# Splicing factor 45 (RBM17) in Sus scrofa

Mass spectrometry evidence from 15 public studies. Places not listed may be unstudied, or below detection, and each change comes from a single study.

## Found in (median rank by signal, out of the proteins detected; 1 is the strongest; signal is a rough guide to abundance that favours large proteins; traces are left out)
pancreatic ductal organoids [rank 1700 of 8300 (1 study)]
granulosa cells [rank 1300 of 3700 (2 studies, 1100 to 1500)]
peripheral blood mononuclear cells [rank 1200 of 2800 (1 study)]
lung [rank 1200 of 2800 (2 studies, 390 to 2000)]
pancreas [rank 2200 of 6500 (2 studies, 1600 to 2800)]
longissimus dorsi muscle [rank 2700 of 5100 (1 study)]
ileum [rank 2200 of 3300 (1 study)]
endometrium [rank 2800 of 5100 (1 study)]
liver [rank 3000 of 5600 (1 study)]
lung [rank 3200 of 6100 (1 study)]
left atrium [rank 3100 of 5200 (1 study)]
right ventricle [rank 3300 of 5000 (1 study)]
anterior pituitary cells [rank 3900 of 6400 (1 study)]